== Sus scrofa Uncharacterized protein (S100A9) ==

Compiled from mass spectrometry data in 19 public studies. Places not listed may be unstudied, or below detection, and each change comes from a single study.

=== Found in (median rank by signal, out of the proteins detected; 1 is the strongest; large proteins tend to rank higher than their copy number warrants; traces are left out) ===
- airway leukocytes  no. 14 of 2400 (1 study)
- ileal contents  no. 24 of 270 (1 study)
- sperm  no. 120 of 1800 (1 study)
- lung  no. 160 of 2800 (2 studies, 110 to 200)
- lung upper lobe  no. 220 of 2900 (1 study)
- peripheral blood mononuclear cells  no. 260 of 2800 (1 study)
- lung lower lobe  no. 310 of 3200 (1 study)
- lung  no. 430 of 4200 (2 studies, 120 to 740)
- heart  no. 400 of 2400 (1 study)
- pancreatic ductal organoids  no. 770 of 8300 (1 study)
- ileum  no. 580 of 3300 (1 study)
- right atrium  no. 740 of 5200 (1 study)
- cecum  no. 630 of 3500 (1 study)
- proximal colon  no. 650 of 3500 (1 study)
- stomach fundus  no. 700 of 2400 (1 study)
- left atrium  no. 1200 of 5200 (1 study)
- blood plasma  no. 560 of 1000 (1 study)
- liver  no. 1400 of 5600 (1 study)
- right ventricle  no. 1300 of 5000 (1 study)
- left ventricle  no. 1300 of 5000 (1 study)
- endometrium  no. 1400 of 5100 (1 study)
- stomach pylorus  no. 1700 of 3000 (1 study)
- jejunum  no. 2000 of 3500 (1 study)
- distal colon  no. 1900 of 3200 (1 study)
- anterior pituitary cells  no. 3900 of 6400 (1 study)
- pancreas  no. 4000 of 6500 (2 studies, 3900 to 4200)

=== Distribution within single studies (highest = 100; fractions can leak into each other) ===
- proximal colon 100, distal colon 83, jejunum 55

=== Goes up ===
- backfat of Ningxiang barrow pigs | 240 days vs 60 days of age | 2.4-fold (n=3)
- backfat of Ningxiang barrow pigs | 360 days vs 60 days of age | 3.9-fold (n=3)
- lung biopsies of anaesthetised Yorkshire pigs | endpoint after lavage and harmful ventilation vs before injury | 8.1-fold (n=2)

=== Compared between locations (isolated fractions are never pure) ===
- gastrointestinal mucus of adult pig | jejunum vs proximal colon | 1.7-fold lower (n=3)